## Os01g0106200, Protein RER1, Oryza sativa

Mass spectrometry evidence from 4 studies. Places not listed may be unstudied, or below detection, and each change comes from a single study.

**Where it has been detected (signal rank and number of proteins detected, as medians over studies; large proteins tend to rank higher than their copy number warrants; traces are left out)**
seed	no. 1500 of 6000 (1 study)
leaf	no. 2300 of 6800 (2 studies, 2000 to 2600)
shoot (Oryza sativa with Rhizoctonia solani)	no. 2300 of 4300 (1 study)
shoot	no. 2500 of 4300 (1 study)

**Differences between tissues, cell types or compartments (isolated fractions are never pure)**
seed vs leaf, in Oryza sativa: 4.6-fold higher (n=3)